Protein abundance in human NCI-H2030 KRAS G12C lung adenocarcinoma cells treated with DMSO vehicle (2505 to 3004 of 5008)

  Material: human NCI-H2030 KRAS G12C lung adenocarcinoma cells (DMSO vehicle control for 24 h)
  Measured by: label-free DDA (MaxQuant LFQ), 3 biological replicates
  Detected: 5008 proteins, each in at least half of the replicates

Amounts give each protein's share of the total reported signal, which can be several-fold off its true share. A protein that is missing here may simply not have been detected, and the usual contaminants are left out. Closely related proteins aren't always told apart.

Gene name	Protein	Abundance (ppm)	Found in
PACSIN2	Protein kinase C and casein kinase substrate in neurons protein 2	54	3/3
BYSL	Bystin	54	3/3
MAK16	Protein MAK16 homolog	54	3/3
GIGYF2	GRB10-interacting GYF protein 2	54	3/3
GTF2H4	General transcription factor IIH subunit 4	54	3/3
NDUFS4	NADH dehydrogenase [ubiquinone] iron-sulfur protein 4, mitochondrial	54	3/3
MPRIP	Myosin phosphatase Rho-interacting protein	54	3/3
NTPCR	Cancer-related nucleoside-triphosphatase	54	3/3
RNF213	E3 ubiquitin-protein ligase RNF213	54	3/3
HPCAL1	Hippocalcin-like protein 1	54	3/3
CHMP1A	Charged multivesicular body protein 1a	54	3/3
CDK12	Cyclin-dependent kinase 12	54	3/3
SPART	Spartin	54	3/3
TOR1AIP2	Torsin-1A-interacting protein 2	54	3/3
CYFIP2	Cytoplasmic FMR1-interacting protein 2	54	3/3
PBDC1	Protein PBDC1	54	3/3
MECP2	Methyl-CpG-binding protein 2	54	3/3
HDAC6	Protein deacetylase HDAC6	54	3/3
EDC3	Enhancer of mRNA-decapping protein 3	54	3/3
DNMBP	Dynamin-binding protein	54	3/3
ROCK1	Rho-associated protein kinase 1	54	3/3
DLGAP5	Disks large-associated protein 5	54	3/3
AMPD2	AMP deaminase 2	54	3/3
MICOS13	MICOS complex subunit MIC13	54	3/3
STAU2	Double-stranded RNA-binding protein Staufen homolog 2	53	3/3
NUDT1	Oxidized purine nucleoside triphosphate hydrolase	53	3/3
THOC2	THO complex subunit 2	53	3/3
DPP9	Dipeptidyl peptidase 9	53	3/3
INF2	Inverted formin-2	53	3/3
SUN1	SUN domain-containing protein 1	53	3/3
GPAA1	GPI-anchor transamidase component GPAA1	53	3/3
IK	Protein Red	53	3/3
SUPT6H	Transcription elongation factor SPT6	53	3/3
GLIPR2	Golgi-associated plant pathogenesis-related protein 1	53	3/3
PLOD3	Multifunctional procollagen lysine hydroxylase and glycosyltransferase LH3	53	3/3
SREK1	Splicing regulatory glutamine/lysine-rich protein 1	53	3/3
ANKFY1	Rabankyrin-5	53	3/3
YY1	Transcriptional repressor protein YY1	53	3/3
TIGAR	Fructose-2,6-bisphosphatase TIGAR	53	3/3
NSA2	Ribosome biogenesis protein NSA2 homolog	53	3/3
POLR2L	DNA-directed RNA polymerases I, II, and III subunit RPABC5	53	3/3
DDRGK1	DDRGK domain-containing protein 1	53	3/3
PARP4	Protein mono-ADP-ribosyltransferase PARP4	53	3/3
UFL1	E3 UFM1-protein ligase 1	53	3/3
SCYL1	N-terminal kinase-like protein	53	3/3
DCTN4	Dynactin subunit 4	53	3/3
TLCD1	TLC domain-containing protein 1	53	3/3
EXOC4	Exocyst complex component 4	53	3/3
BRAT1	Integrator complex assembly factor BRAT1	53	3/3
MRPS14	Small ribosomal subunit protein uS14m	53	3/3
NDUFV2	NADH dehydrogenase [ubiquinone] flavoprotein 2, mitochondrial	53	3/3
RAB32	Ras-related protein Rab-32	52	3/3
ABHD11	sn-1-specific diacylglycerol lipase ABHD11	52	3/3
WDR3	WD repeat-containing protein 3	52	3/3
PIP4P1	Type 1 phosphatidylinositol 4,5-bisphosphate 4-phosphatase	52	3/3
ARFIP1	Arfaptin-1	52	3/3
DCAF8	DDB1- and CUL4-associated factor 8	52	3/3
PPP2CB	Serine/threonine-protein phosphatase 2A catalytic subunit beta isoform	52	3/3
TMA7	Translation machinery-associated protein 7	52	3/3
PDCD10	Programmed cell death protein 10	52	3/3
MPI	Mannose-6-phosphate isomerase	52	3/3
PPP4R1	Serine/threonine-protein phosphatase 4 regulatory subunit 1	52	3/3
COMMD2	COMM domain-containing protein 2	52	3/3
ZFPL1	Zinc finger protein-like 1	52	3/3
HARS2	Histidine--tRNA ligase, mitochondrial	52	3/3
ACTR10	Actin-related protein 10	52	3/3
VPS35L	VPS35 endosomal protein-sorting factor-like	52	3/3
SMPD4	Sphingomyelin phosphodiesterase 4	52	3/3
ACBD6	Acyl-CoA-binding domain-containing protein 6	52	3/3
HINT3	Adenosine 5'-monophosphoramidase HINT3	52	3/3
MRPL14	Large ribosomal subunit protein uL14m	52	3/3
ARFGEF1	Brefeldin A-inhibited guanine nucleotide-exchange protein 1	52	3/3
PIGT	GPI-anchor transamidase component PIGT	52	3/3
BICD1	Protein bicaudal D homolog 1	52	3/3
CYP51A1	Lanosterol 14-alpha demethylase	52	3/3
MAP2K3	Dual specificity mitogen-activated protein kinase kinase 3	52	3/3
THEM6	Protein THEM6	52	3/3
GYG1	Glycogenin-1	52	3/3
LSM6	U6 snRNA-associated Sm-like protein LSm6	52	3/3
ZPR1	Zinc finger protein ZPR1	51	3/3
RING1	E3 ubiquitin-protein ligase RING1	51	3/3
WDR74	WD repeat-containing protein 74	51	3/3
CDK11B/CDK11A	Cyclin-dependent kinase 11B	51	3/3
MT-ND1	NADH-ubiquinone oxidoreductase chain 1	51	3/3
NFU1	NFU1 iron-sulfur cluster scaffold homolog, mitochondrial	51	3/3
MRPL49	Large ribosomal subunit protein mL49	51	3/3
NUDCD3	NudC domain-containing protein 3	51	3/3
WDR4	tRNA (guanine-N(7)-)-methyltransferase non-catalytic subunit WDR4	51	3/3
PMPCB	Mitochondrial-processing peptidase subunit beta	51	3/3
MRPL53	Large ribosomal subunit protein mL53	51	3/3
RBMS1	RNA-binding motif, single-stranded-interacting protein 1	51	3/3
BCKDK	Branched-chain alpha-ketoacid dehydrogenase kinase	51	3/3
TMTC3	Protein O-mannosyl-transferase TMTC3	51	3/3
GIPC1	PDZ domain-containing protein GIPC1	51	3/3
CTR9	RNA polymerase-associated protein CTR9 homolog	51	3/3
TXNRD2	Thioredoxin reductase 2, mitochondrial	51	3/3
ORC3	Origin recognition complex subunit 3	51	3/3
MTA1	Metastasis-associated protein MTA1	51	3/3
AGTRAP	Type-1 angiotensin II receptor-associated protein	51	3/3
ADNP	Activity-dependent neuroprotector homeobox protein	51	3/3
CHMP5	Charged multivesicular body protein 5	51	3/3
RIC8A	Chaperone Ric-8A	51	3/3
SMARCB1	SWI/SNF-related matrix-associated actin-dependent regulator of chromatin subfamily B member 1	51	3/3
COA3	Cytochrome c oxidase assembly factor 3 homolog, mitochondrial	51	3/3
GATAD2B	Transcriptional repressor p66-beta	51	3/3
LLPH	Protein LLP homolog	51	3/3
CD99L2	CD99 antigen-like protein 2	51	3/3
ATG9A	Autophagy-related protein 9A	51	3/3
IFI35	Interferon-induced 35 kDa protein	51	3/3
GRAMD1B	Protein Aster-B	51	3/3
FAR1	Fatty acyl-CoA reductase 1	51	3/3
SWAP70	Switch-associated protein 70	50	3/3
KANK2	KN motif and ankyrin repeat domain-containing protein 2	50	3/3
UBE2O	(E3-independent) E2 ubiquitin-conjugating enzyme	50	3/3
BRK1	Protein BRICK1	50	3/3
TELO2	Telomere length regulation protein TEL2 homolog	50	3/3
ASF1A	Histone chaperone ASF1A	50	3/3
CRTAP	Cartilage-associated protein	50	3/3
MRPL11	Large ribosomal subunit protein uL11m	50	3/3
EPHX2	Bifunctional epoxide hydrolase 2	50	3/3
NAGA	Alpha-N-acetylgalactosaminidase	50	3/3
RPF1	Ribosome production factor 1	50	3/3
GHITM	Growth hormone-inducible transmembrane protein	50	3/3
PPIG	Peptidyl-prolyl cis-trans isomerase G	50	3/3
MRPL34	Large ribosomal subunit protein bL34m	50	3/3
FADS1	Acyl-CoA (8-3)-desaturase	50	3/3
TRIM56	E3 ubiquitin-protein ligase TRIM56	50	3/3
RPAP3	RNA polymerase II-associated protein 3	50	3/3
AKAP13	A-kinase anchor protein 13	50	3/3
SNX27	Sorting nexin-27	50	3/3
HECTD3	E3 ubiquitin-protein ligase HECTD3	50	3/3
TOMM20	Mitochondrial import receptor subunit TOM20 homolog	50	3/3
THOC6	THO complex subunit 6	50	3/3
ANO6	Anoctamin-6	50	3/3
GLB1	Beta-galactosidase	50	3/3
RHEB	GTP-binding protein Rheb	49	3/3
ORC2	Origin recognition complex subunit 2	49	3/3
APOL2	Apolipoprotein L2	49	3/3
EXOC2	Exocyst complex component 2	49	3/3
RBFOX2/RBFOX1/RBFOX3	RNA binding protein fox-1 homolog 2	49	3/3
ATG7	Ubiquitin-like modifier-activating enzyme ATG7	49	3/3
MEPCE	7SK snRNA methylphosphate capping enzyme	49	3/3
AURKB	Aurora kinase B	49	3/3
CHMP3	Charged multivesicular body protein 3	49	3/3
PFDN4	Prefoldin subunit 4	49	3/3
DCTN6	Dynactin subunit 6	49	3/3
UBL5	Ubiquitin-like protein 5	49	3/3
SACM1L	Phosphatidylinositol-3-phosphatase SAC1	49	3/3
SMARCE1	SWI/SNF-related matrix-associated actin-dependent regulator of chromatin subfamily E member 1	49	3/3
MRPL9	Large ribosomal subunit protein bL9m	49	3/3
VRK1	Serine/threonine-protein kinase VRK1	49	3/3
LAMTOR3	Ragulator complex protein LAMTOR3	49	3/3
LANCL2	LanC-like protein 2	49	3/3
VPS26B	Vacuolar protein sorting-associated protein 26B	49	3/3
POLR2A	DNA-directed RNA polymerase II subunit RPB1	49	3/3
SHPK	Sedoheptulokinase	49	3/3
MRPS34	Small ribosomal subunit protein mS34	49	3/3
UTP3	Something about silencing protein 10	49	3/3
CHLSN	Protein cholesin	49	3/3
YME1L1	ATP-dependent zinc metalloprotease YME1L1	49	3/3
DSC2	Desmocollin-2	49	2/3
KIF21A	Kinesin-like protein KIF21A	49	3/3
ATAD2	ATPase family AAA domain-containing protein 2	49	3/3
CHMP7	Charged multivesicular body protein 7	49	3/3
ENSA	Alpha-endosulfine	49	3/3
DECR2	Peroxisomal 2,4-dienoyl-CoA reductase [(3E)-enoyl-CoA-producing]	49	3/3
UQCC1	Ubiquinol-cytochrome c reductase complex assembly factor 1	49	3/3
KDSR	3-ketodihydrosphingosine reductase	49	3/3
EMC8	ER membrane protein complex subunit 8	48	3/3
GLTP	Glycolipid transfer protein	48	3/3
CALCOCO2	Calcium-binding and coiled-coil domain-containing protein 2	48	3/3
CRYZL1	Quinone oxidoreductase-like protein 1	48	3/3
AAK1	AP2-associated protein kinase 1	48	3/3
STXBP3	Syntaxin-binding protein 3	48	3/3
PRKAB2	5'-AMP-activated protein kinase subunit beta-2	48	3/3
SMIM13	Small integral membrane protein 13	48	3/3
THYN1	Thymocyte nuclear protein 1	48	3/3
FAM162A	Protein FAM162A	48	3/3
GYS1	Glycogen [starch] synthase, muscle	48	3/3
HAX1	HCLS1-associated protein X-1	48	3/3
NHEJ1	Non-homologous end-joining factor 1	48	3/3
ANXA3	Annexin A3	48	3/3
CA8	Carbonic anhydrase-related protein	48	3/3
GPN1	GPN-loop GTPase 1	48	3/3
CNOT1	CCR4-NOT transcription complex subunit 1	48	3/3
CMIP	C-Maf-inducing protein	48	3/3
CCNDBP1	Cyclin-D1-binding protein 1	48	3/3
ZFYVE19	Abscission/NoCut checkpoint regulator	48	3/3
MAP7D3	MAP7 domain-containing protein 3	48	3/3
DIDO1	Death-inducer obliterator 1	48	3/3
IGF2BP1	Insulin-like growth factor 2 mRNA-binding protein 1	48	3/3
ADPRS	ADP-ribosylhydrolase ARH3	48	3/3
KRT7	Keratin, type II cytoskeletal 7	48	3/3
ITPR3	Inositol 1,4,5-trisphosphate-gated calcium channel ITPR3	48	3/3
GTF2F1	General transcription factor IIF subunit 1	48	3/3
DNAJC1	DnaJ homolog subfamily C member 1	48	3/3
THOC3	THO complex subunit 3	48	3/3
SH3KBP1	SH3 domain-containing kinase-binding protein 1	48	3/3
EIF4E2	Eukaryotic translation initiation factor 4E type 2	48	3/3
OTUD6B	Deubiquitinase OTUD6B	48	3/3
RAB9A	Ras-related protein Rab-9A	48	3/3
EXOSC4	Exosome complex component RRP41	48	3/3
CHCHD6	MICOS complex subunit MIC25	48	3/3
FYCO1	FYVE and coiled-coil domain-containing protein 1	48	3/3
MAPRE2	Microtubule-associated protein RP/EB family member 2	48	3/3
LYAR	Cell growth-regulating nucleolar protein	48	3/3
HMGCS1	Hydroxymethylglutaryl-CoA synthase, cytoplasmic	47	3/3
SSU72	RNA polymerase II subunit A C-terminal domain phosphatase SSU72	47	3/3
SYVN1	E3 ubiquitin-protein ligase synoviolin	47	3/3
ITGA6	Integrin alpha-6	47	3/3
RAB35	Ras-related protein Rab-35	47	3/3
MARK2	Serine/threonine-protein kinase MARK2	47	3/3
REEP4	Receptor expression-enhancing protein 4	47	3/3
TOMM5	Mitochondrial import receptor subunit TOM5 homolog	47	3/3
SHCBP1	SHC SH2 domain-binding protein 1	47	3/3
CAPN7	Calpain-7	47	3/3
SNX8	Sorting nexin-8	47	3/3
TPRKB	EKC/KEOPS complex subunit TPRKB	47	3/3
LSM8	U6 snRNA-associated Sm-like protein LSm8	47	3/3
MRPL22	Large ribosomal subunit protein uL22m	47	3/3
TPBG	Trophoblast glycoprotein	47	3/3
ATG3	Ubiquitin-like-conjugating enzyme ATG3	47	3/3
ITSN2	Intersectin-2	47	3/3
PARD3	Partitioning defective 3 homolog	47	3/3
PTPRF	Receptor-type tyrosine-protein phosphatase F	47	3/3
NDUFS6	NADH dehydrogenase [ubiquinone] iron-sulfur protein 6, mitochondrial	47	3/3
CAT	Catalase	47	3/3
PEF1	Peflin	47	3/3
FASTKD2	FAST kinase domain-containing protein 2, mitochondrial	47	3/3
INTS13	Integrator complex subunit 13	47	3/3
EPN1	Epsin-1	47	3/3
PSME3IP1	PSME3-interacting protein	47	3/3
MLF2	Myeloid leukemia factor 2	47	3/3
CLN6	Ceroid-lipofuscinosis neuronal protein 6	47	3/3
DPH2	2-(3-amino-3-carboxypropyl)histidine synthase subunit 2	47	3/3
MIA3	Transport and Golgi organization protein 1 homolog	47	2/3
PRP4K	Serine/threonine-protein kinase PRP4 homolog	47	3/3
WAC	WW domain-containing adapter protein with coiled-coil	47	3/3
PLCB3	1-phosphatidylinositol 4,5-bisphosphate phosphodiesterase beta-3	47	3/3
L2HGDH	L-2-hydroxyglutarate dehydrogenase, mitochondrial	47	3/3
STAT5B/STAT5A	Signal transducer and activator of transcription 5B	47	3/3
MRPL24	Large ribosomal subunit protein uL24m	47	3/3
NDUFB5	NADH dehydrogenase [ubiquinone] 1 beta subcomplex subunit 5, mitochondrial	47	3/3
ARPC5L	Actin-related protein 2/3 complex subunit 5-like protein	47	3/3
ASAH1	Acid ceramidase	47	3/3
TRADD	Tumor necrosis factor receptor type 1-associated DEATH domain protein	47	3/3
RAB3GAP2	Rab3 GTPase-activating protein non-catalytic subunit	47	3/3
SP3	Transcription factor Sp3	47	3/3
NDC1	Nucleoporin NDC1	47	3/3
ARHGEF12	Rho guanine nucleotide exchange factor 12	47	3/3
ARL6IP4	ADP-ribosylation factor-like protein 6-interacting protein 4	46	3/3
AARSD1	Alanyl-tRNA editing protein Aarsd1	46	3/3
BPGM	Bisphosphoglycerate mutase	46	3/3
UBE2J1	Ubiquitin-conjugating enzyme E2 J1	46	3/3
NSUN5	28S rRNA (cytosine-C(5))-methyltransferase	46	3/3
GLMN	Glomulin	46	3/3
PHPT1	14 kDa phosphohistidine phosphatase	46	3/3
RNF114	E3 ubiquitin-protein ligase RNF114	46	3/3
KIF2A	Kinesin-like protein KIF2A	46	3/3
STRN4	Striatin-4	46	3/3
MRPS27	Small ribosomal subunit protein mS27	46	3/3
PHGDH	D-3-phosphoglycerate dehydrogenase	46	3/3
SNAP23	Synaptosomal-associated protein 23	46	3/3
CRIP2	Cysteine-rich protein 2	46	3/3
RTF2	Replication termination factor 2	46	3/3
MRPL47	Large ribosomal subunit protein uL29m	46	3/3
PLXNB2	Plexin-B2	46	3/3
HAGH	Hydroxyacylglutathione hydrolase, mitochondrial	46	3/3
RIMOC1	RAB7A-interacting MON1-CCZ1 complex subunit 1	46	3/3
MYO5A	Unconventional myosin-Va	46	3/3
RRP15	RRP15-like protein	46	3/3
PRKAA2	5'-AMP-activated protein kinase catalytic subunit alpha-2	46	3/3
TRAM1	Translocating chain-associated membrane protein 1	46	3/3
SLC4A7	Sodium bicarbonate cotransporter 3	46	3/3
EXOSC7	Exosome complex component RRP42	46	3/3
RHPN2	Rhophilin-2	45	3/3
LSM1	U6 snRNA-associated Sm-like protein LSm1	45	3/3
FIP1L1	Pre-mRNA 3'-end-processing factor FIP1	45	3/3
CMSS1	Protein CMSS1	45	3/3
SHMT1	Serine hydroxymethyltransferase, cytosolic	45	3/3
RIPK1	Receptor-interacting serine/threonine-protein kinase 1	45	3/3
PRKCA	Protein kinase C alpha type	45	3/3
SMARCD2	SWI/SNF-related matrix-associated actin-dependent regulator of chromatin subfamily D member 2	45	3/3
RBM7	RNA-binding protein 7	45	3/3
CNPY3	Protein canopy homolog 3	45	3/3
GNA13	Guanine nucleotide-binding protein subunit alpha-13	45	3/3
KIFC3	Kinesin-like protein KIFC3	45	3/3
UTP15	U3 small nucleolar RNA-associated protein 15 homolog	45	3/3
FNTB	Protein farnesyltransferase subunit beta	45	3/3
PRORP	Mitochondrial ribonuclease P catalytic subunit	45	3/3
NUP37	Nucleoporin Nup37	45	3/3
NAA25	N-alpha-acetyltransferase 25, NatB auxiliary subunit	45	3/3
ATP11A	Phospholipid-transporting ATPase IH	45	3/3
TMED1	Transmembrane emp24 domain-containing protein 1	45	3/3
PPIH	Peptidyl-prolyl cis-trans isomerase H	45	3/3
RIOX1	Ribosomal oxygenase 1	45	3/3
TSG101	Tumor susceptibility gene 101 protein	45	3/3
SERPINB8	Serpin B8	45	3/3
RELA	Transcription factor p65	45	3/3
USP22	Ubiquitin carboxyl-terminal hydrolase 22	45	3/3
WASF1	Actin-binding protein WASF1	45	3/3
VPS53	Vacuolar protein sorting-associated protein 53 homolog	45	3/3
IRS1	Insulin receptor substrate 1	45	3/3
PPWD1	Peptidylprolyl isomerase domain and WD repeat-containing protein 1	45	3/3
VARS2	Valine--tRNA ligase, mitochondrial	45	3/3
TRMT1L	tRNA (guanine(27)-N(2))-dimethyltransferase	45	3/3
DNAJB6/DNAJB3	DnaJ homolog subfamily B member 6	45	3/3
SLC25A20	Mitochondrial carnitine/acylcarnitine carrier protein	45	3/3
CBL	E3 ubiquitin-protein ligase CBL	45	3/3
MON2	Protein MON2 homolog	45	3/3
MRPS11	Small ribosomal subunit protein uS11m	45	3/3
PRCC	Proline-rich protein PRCC	45	3/3
RPP40	Ribonuclease P protein subunit p40	45	3/3
PTDSS1	Phosphatidylserine synthase 1	44	3/3
ACBD5	Acyl-CoA-binding domain-containing protein 5	44	3/3
TRAPPC3	Trafficking protein particle complex subunit 3	44	3/3
TMED3	Transmembrane emp24 domain-containing protein 3	44	3/3
Q6ZSR9	Uncharacterized protein FLJ45252	44	3/3
ADD1	Alpha-adducin	44	3/3
TTC27	Tetratricopeptide repeat protein 27	44	3/3
ERG28	Ergosterol biosynthetic protein 28 homolog	44	3/3
VPS52	Vacuolar protein sorting-associated protein 52 homolog	44	3/3
GTF2E1	General transcription factor IIE subunit 1	44	3/3
XAB2	Pre-mRNA-splicing factor SYF1	44	3/3
HUWE1	E3 ubiquitin-protein ligase HUWE1	44	2/3
ZCCHC8	Zinc finger CCHC domain-containing protein 8	44	3/3
NRP1	Neuropilin-1	44	3/3
SLC26A2	Sulfate transporter	44	3/3
LAMC1	Laminin subunit gamma-1	44	3/3
HEATR3	HEAT repeat-containing protein 3	44	3/3
TM9SF1	Transmembrane 9 superfamily member 1	44	3/3
NOL11	Nucleolar protein 11	44	3/3
PLD1	Phospholipase D1	44	3/3
DCTN3	Dynactin subunit 3	44	3/3
H2AC6/H2AC25/H2AC4	Histone H2A type 1-C	44	3/3
DPY19L1	Protein C-mannosyl-transferase DPY19L1	44	3/3
AKAP8	A-kinase anchor protein 8	44	3/3
DOCK4	Dedicator of cytokinesis protein 4	44	3/3
DNASE2	Deoxyribonuclease-2-alpha	44	3/3
STEAP3	Metalloreductase STEAP3	44	3/3
DHODH	Dihydroorotate dehydrogenase (quinone), mitochondrial	44	3/3
NBN	Nibrin	44	3/3
MINPP1	Multiple inositol polyphosphate phosphatase 1	44	3/3
TOMM6	Mitochondrial import receptor subunit TOM6 homolog	44	3/3
GLRX5	Glutaredoxin-related protein 5, mitochondrial	44	3/3
ARFGAP3	ADP-ribosylation factor GTPase-activating protein 3	44	3/3
PFDN1	Prefoldin subunit 1	44	3/3
ABHD6	Monoacylglycerol lipase ABHD6	44	3/3
HELZ2	3'-5' exoribonuclease HELZ2	44	2/3
RBM17	Splicing factor 45	44	3/3
PALM2AKAP2	PALM2-AKAP2 fusion protein	44	3/3
MRPL17	Large ribosomal subunit protein bL17m	44	3/3
AGL	Glycogen debranching enzyme	43	3/3
APPL1	DCC-interacting protein 13-alpha	43	3/3
LEO1	RNA polymerase-associated protein LEO1	43	3/3
TRIO	Triple functional domain protein	43	2/3
COMMD8	COMM domain-containing protein 8	43	3/3
SCD	Stearoyl-CoA desaturase	43	3/3
POLR1A	DNA-directed RNA polymerase I subunit RPA1	43	3/3
UBE2Z	Ubiquitin-conjugating enzyme E2 Z	43	3/3
FTH1	Ferritin heavy chain	43	3/3
PELP1	Proline-, glutamic acid- and leucine-rich protein 1	43	3/3
GOLPH3	Golgi phosphoprotein 3	43	3/3
EXD2	Exonuclease 3'-5' domain-containing protein 2	43	3/3
QNG1	Queuosine 5'-phosphate N-glycosylase/hydrolase	43	3/3
RCL1	RNA 3'-terminal phosphate cyclase-like protein	43	3/3
PML	Protein PML	43	3/3
MFN2	Mitofusin-2	43	3/3
UBA5	Ubiquitin-like modifier-activating enzyme 5	43	3/3
TFCP2	Alpha-globin transcription factor CP2	43	3/3
CDC123	Translation initiation factor eIF2 assembly protein	43	3/3
ERC1	ELKS/Rab6-interacting/CAST family member 1	43	3/3
UBE2H	Ubiquitin-conjugating enzyme E2 H	43	3/3
WDR46	WD repeat-containing protein 46	43	3/3
RAB11FIP5	Rab11 family-interacting protein 5	43	3/3
DNTTIP2	Deoxynucleotidyltransferase terminal-interacting protein 2	43	3/3
VMA21	Vacuolar ATPase assembly integral membrane protein VMA21	43	3/3
AFG2B	ATPase family gene 2 protein homolog B	43	3/3
YIPF6	Protein YIPF6	43	3/3
SPC25	Kinetochore protein Spc25	43	3/3
CNOT9	CCR4-NOT transcription complex subunit 9	43	3/3
DPM1	Dolichol-phosphate mannosyltransferase subunit 1	43	3/3
BAK1	Bcl-2 homologous antagonist/killer	43	3/3
CMC1	COX assembly mitochondrial protein homolog	43	3/3
VPS28	Vacuolar protein sorting-associated protein 28 homolog	43	3/3
ADPGK	ADP-dependent glucokinase	43	3/3
RAP1GDS1	Rap1 GTPase-GDP dissociation stimulator 1	43	3/3
CSRP2	Cysteine and glycine-rich protein 2	43	3/3
HDDC2	5'-deoxynucleotidase HDDC2	43	3/3
XPC	DNA repair protein complementing XP-C cells	43	3/3
PDPR	Pyruvate dehydrogenase phosphatase regulatory subunit, mitochondrial	43	3/3
ZNF512B	Zinc finger protein 512B	43	3/3
GCDH	Glutaryl-CoA dehydrogenase, mitochondrial	43	3/3
IGBP1	Immunoglobulin-binding protein 1	43	3/3
NMD3	60S ribosomal export protein NMD3	43	3/3
NUMB	Protein numb homolog	43	3/3
PPP6R3	Serine/threonine-protein phosphatase 6 regulatory subunit 3	43	3/3
POLE2	DNA polymerase epsilon subunit 2	43	3/3
P3H2	Prolyl 3-hydroxylase 2	43	3/3
TARS2	Threonine--tRNA ligase, mitochondrial	43	3/3
RABGGTA	Geranylgeranyl transferase type-2 subunit alpha	42	3/3
DR1	Protein Dr1	42	3/3
SKIC2	Superkiller complex protein 2	42	3/3
SRA1	Steroid receptor RNA activator 1	42	3/3
CRLF3	Cytokine receptor-like factor 3	42	3/3
POLR1G	DNA-directed RNA polymerase I subunit RPA34	42	3/3
LTN1	E3 ubiquitin-protein ligase listerin	42	3/3
PPM1B	Protein phosphatase 1B	42	3/3
DNAJC5	DnaJ homolog subfamily C member 5	42	3/3
YES1	Tyrosine-protein kinase Yes	42	3/3
PQBP1	Polyglutamine-binding protein 1	42	3/3
RBM42	RNA-binding protein 42	42	3/3
MRPL51	Large ribosomal subunit protein mL51	42	3/3
UBAP2	Ubiquitin-associated protein 2	42	3/3
OVCA2	Esterase OVCA2	42	3/3
ARPIN	Arpin	42	3/3
GOLIM4	Golgi integral membrane protein 4	42	3/3
PRMT3	Protein arginine N-methyltransferase 3	42	3/3
PCID2	PCI domain-containing protein 2	42	3/3
CENPF	Centromere protein F	42	3/3
DERA	Deoxyribose-phosphate aldolase	42	3/3
SPECC1	Cytospin-B	42	3/3
SARS2	Serine--tRNA ligase, mitochondrial	42	3/3
ERBIN	Erbin	42	3/3
MAPK14	Mitogen-activated protein kinase 14	42	3/3
PIGK	GPI-anchor transamidase	42	3/3
PLEK2	Pleckstrin-2	42	3/3
STAT2	Signal transducer and activator of transcription 2	42	3/3
EHBP1L1	EH domain-binding protein 1-like protein 1	42	3/3
ECD	Protein ecdysoneless homolog	42	3/3
OSBPL9	Oxysterol-binding protein-related protein 9	42	3/3
HS1BP3	HCLS1-binding protein 3	42	3/3
KLHDC4	Kelch domain-containing protein 4	42	3/3
KNTC1	Kinetochore-associated protein 1	42	3/3
LIG3	DNA ligase 3	42	3/3
FOXC2	Forkhead box protein C2	42	3/3
NDUFA2	NADH dehydrogenase [ubiquinone] 1 alpha subcomplex subunit 2	42	3/3
RTL8C/RTL8B	Retrotransposon Gag-like protein 8C	42	3/3
NOB1	RNA-binding protein NOB1	42	3/3
LYPLAL1	Lysophospholipase-like protein 1	42	3/3
FAM241B	Protein FAM241B	42	3/3
RELB	Transcription factor RelB	41	3/3
TNFRSF10A	Tumor necrosis factor receptor superfamily member 10A	41	3/3
GGT7	Glutathione hydrolase 7	41	3/3
NQO2	Ribosyldihydronicotinamide dehydrogenase [quinone]	41	3/3
NAPG	Gamma-soluble NSF attachment protein	41	3/3
PDS5B	Sister chromatid cohesion protein PDS5 homolog B	41	3/3
SCPEP1	Retinoid-inducible serine carboxypeptidase	41	3/3
PUM1	Pumilio homolog 1	41	3/3
PHACTR4	Phosphatase and actin regulator 4	41	3/3
NOL7	U3 small nucleolar RNA-associated protein NOL7	41	3/3
UBE2A/UBE2B	Ubiquitin-conjugating enzyme E2 A	41	3/3
PPAT	Amidophosphoribosyltransferase	41	3/3
PALS1	Protein PALS1	41	3/3
LPGAT1	Acyl-CoA:lysophosphatidylglycerol acyltransferase 1	41	3/3
RAB8B	Ras-related protein Rab-8B	41	3/3
NUP188	Nucleoporin NUP188	41	3/3
UTP6	U3 small nucleolar RNA-associated protein 6 homolog	41	3/3
TOMM40L	Mitochondrial import receptor subunit TOM40B	41	3/3
UBE3A	Ubiquitin-protein ligase E3A	41	3/3
EFL1	Elongation factor-like GTPase 1	41	3/3
ERCC2	General transcription and DNA repair factor IIH helicase subunit XPD	41	3/3
POLR2C	DNA-directed RNA polymerase II subunit RPB3	41	3/3
FNBP1L	Formin-binding protein 1-like	41	3/3
PACS1	Phosphofurin acidic cluster sorting protein 1	41	3/3
ERI3	ERI1 exoribonuclease 3	41	3/3
ENO3	Beta-enolase	41	3/3
HSDL2	Hydroxysteroid dehydrogenase-like protein 2	41	3/3
PPT2	Lysosomal thioesterase PPT2	41	3/3
AGO2	Protein argonaute-2	41	3/3
CDC27	Cell division cycle protein 27 homolog	41	3/3
RAB27A	Ras-related protein Rab-27A	41	3/3
SETD3	Actin-histidine N-methyltransferase	41	3/3
CBX1	Chromobox protein homolog 1	41	3/3
SQLE	Squalene monooxygenase	41	3/3
NUP54	Nucleoporin p54	41	3/3
STXBP2	Syntaxin-binding protein 2	41	3/3
MAPK3	Mitogen-activated protein kinase 3	41	3/3
FHIP2A	FHF complex subunit HOOK interacting protein 2A	41	3/3
PIGU	GPI-anchor transamidase component PIGU	41	3/3
ARHGAP18	Rho GTPase-activating protein 18	41	3/3
NECTIN2	Nectin-2	41	3/3
AKAP8L	A-kinase anchor protein 8-like	41	3/3
SERPINB1	Leukocyte elastase inhibitor	41	3/3
CWC22	Pre-mRNA-splicing factor CWC22 homolog	41	3/3
MRPS23	Small ribosomal subunit protein mS23	40	3/3
CPPED1	Serine/threonine-protein phosphatase CPPED1	40	3/3
NDUFB7	NADH dehydrogenase [ubiquinone] 1 beta subcomplex subunit 7	40	3/3
POLE3	DNA polymerase epsilon subunit 3	40	3/3
MRPL30	Large ribosomal subunit protein uL30m	40	3/3
PLK1	Serine/threonine-protein kinase PLK1	40	3/3
AAGAB	Alpha- and gamma-adaptin-binding protein p34	40	3/3
RRM2B	Ribonucleoside-diphosphate reductase subunit M2 B	40	3/3
GHDC	GH3 domain-containing protein	40	3/3
EOGT	EGF domain-specific O-linked N-acetylglucosamine transferase	40	3/3
PBXIP1	Pre-B-cell leukemia transcription factor-interacting protein 1	40	3/3
LYSMD2	LysM and putative peptidoglycan-binding domain-containing protein 2	40	3/3
EXOSC9	Exosome complex component RRP45	40	3/3
KIFC1	Kinesin-like protein KIFC1	40	3/3
MAP2K4	Dual specificity mitogen-activated protein kinase kinase 4	40	3/3